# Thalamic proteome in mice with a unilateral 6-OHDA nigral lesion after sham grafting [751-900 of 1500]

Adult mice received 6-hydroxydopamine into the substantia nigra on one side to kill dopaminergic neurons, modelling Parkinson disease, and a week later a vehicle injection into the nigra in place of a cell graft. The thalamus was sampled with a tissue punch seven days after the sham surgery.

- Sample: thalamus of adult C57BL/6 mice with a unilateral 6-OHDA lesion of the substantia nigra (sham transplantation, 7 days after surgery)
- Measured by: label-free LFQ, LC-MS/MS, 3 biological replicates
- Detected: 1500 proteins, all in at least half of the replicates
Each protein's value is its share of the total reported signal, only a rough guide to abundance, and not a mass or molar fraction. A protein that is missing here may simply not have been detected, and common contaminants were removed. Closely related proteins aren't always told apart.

- Rps4x — 110 ppm
- Gsta4 — 110 ppm
- Alcam — 110 ppm
- Psd3 — 110 ppm
- Arfgap1 — 110 ppm
- Btbd17 — 110 ppm
- Dlg2 — 110 ppm
- Atp2b4 — 110 ppm
- Mtnd5 — 100 ppm
- Ppp2r5e — 100 ppm
- Cryab — 100 ppm
- Ppp1cc — 100 ppm
- Nf1 — 100 ppm
- Ttyh1 — 100 ppm
- Lxn — 100 ppm
- Impact — 100 ppm
- Cops6 — 100 ppm
- Pde2a — 100 ppm
- Dlg1 — 100 ppm
- Cdk5 — 100 ppm
- Ube2l3 — 100 ppm
- Dars1 — 100 ppm
- Adam23 — 100 ppm
- Kif2a — 100 ppm
- Arhgap1 — 100 ppm
- Cadm1 — 100 ppm
- Macroh2a1 — 100 ppm
- Map4 — 100 ppm
- Rcn2 — 100 ppm
- Adk — 100 ppm
- Rpl23 — 100 ppm
- Ndufb6 — 100 ppm
- Ndufb8 — 100 ppm, detected in 2 of 3
- Pitpnc1 — 100 ppm
- Coro1b — 100 ppm
- Psmb5 — 100 ppm
- Ncam2 — 98 ppm
- Nptx1 — 98 ppm
- Camk1d — 98 ppm
- Dusp3 — 98 ppm
- Gcsh — 98 ppm
- Madd — 97 ppm
- Slc25a18 — 97 ppm
- Ctsb — 97 ppm
- Ppp5c — 97 ppm
- Carmil2 — 97 ppm
- Ppp3cb — 96 ppm
- Vamp1 — 96 ppm, detected in 2 of 3
- Yars1 — 96 ppm
- Pdcd6 — 96 ppm
- Psmb1 — 96 ppm
- Hyou1 — 96 ppm
- Prxl2a — 96 ppm
- Myo1d — 95 ppm
- Lin7a — 95 ppm
- Gnas — 95 ppm
- Ndrg3 — 95 ppm
- Gphn — 95 ppm
- Coro1c — 95 ppm
- Ndrg4 — 95 ppm
- Fkbp2 — 95 ppm
- Slc2a1 — 95 ppm
- Dpp10 — 95 ppm
- Prep — 94 ppm
- Itpa — 94 ppm
- Hnrnpdl — 94 ppm
- Ppid — 94 ppm
- Atp6v0c — 94 ppm
- Psmc2 — 94 ppm
- Cpne6 — 93 ppm
- Lrpprc — 93 ppm
- Csnk2b — 93 ppm
- Gsk3b — 93 ppm
- Xpo1 — 92 ppm
- Lmna — 92 ppm
- Ppa2 — 92 ppm
- Csnk2a1 — 92 ppm
- Iqsec1 — 91 ppm
- Atox1 — 91 ppm
- Cdc37 — 91 ppm
- Gna13 — 91 ppm
- Mtx2 — 90 ppm
- Septin9 — 90 ppm
- Psma4 — 90 ppm
- Tpm1 — 90 ppm
- Vcl — 89 ppm
- Kcnj10 — 89 ppm
- Dbnl — 88 ppm
- Ank3 — 88 ppm
- Slc12a2 — 88 ppm
- Syncrip — 88 ppm
- Tpt1 — 88 ppm
- Clic4 — 87 ppm
- Hagh — 87 ppm
- Fth1 — 87 ppm
- Capns1 — 87 ppm
- Gsn — 87 ppm
- Coro2a — 87 ppm
- Ugp2 — 86 ppm
- Cttn — 86 ppm
- Sgta — 86 ppm
- Hdhd2 — 86 ppm
- Nono — 86 ppm
- Clasp2 — 85 ppm
- Ndufb11 — 85 ppm
- Sh3bgrl3 — 85 ppm
- Txnl1 — 85 ppm
- Khsrp — 85 ppm
- Scg2 — 85 ppm
- Aldh9a1 — 85 ppm
- Usp9x — 84 ppm
- Rps28 — 84 ppm
- Ipo5 — 84 ppm
- Dclk1 — 84 ppm
- Atic — 84 ppm
- Ubqln1 — 84 ppm
- Mat2a — 84 ppm
- Atp6v1g1 — 84 ppm
- Rad23b — 83 ppm
- Ensa — 83 ppm
- Ppp1r9b — 83 ppm
- Rasal1 — 83 ppm
- Bphl — 82 ppm
- Psmb3 — 82 ppm
- Cyb5r3 — 82 ppm
- Ganab — 82 ppm
- Eci1 — 82 ppm
- Gria2 — 81 ppm
- Prps1/Prps2 — 81 ppm
- Abi1 — 81 ppm
- Ube2d2/Ube2d3/Ube2d2b — 81 ppm
- Tsn — 81 ppm
- Sec22b — 81 ppm
- Rab18 — 81 ppm
- Ipo7 — 80 ppm
- Tardbp — 80 ppm
- Gdap1l1 — 80 ppm
- Ak3 — 80 ppm
- Cit — 80 ppm
- Nceh1 — 80 ppm
- Serpinb1a — 79 ppm
- Psmd2 — 79 ppm
- Cntn2 — 79 ppm, detected in 2 of 3
- Uchl3/Uchl4 — 79 ppm
- Uso1 — 79 ppm
- Vps26b — 79 ppm
- Pex5l — 79 ppm
- Hnrnpa1 — 78 ppm
- Ube2o — 78 ppm
- Arl8a — 78 ppm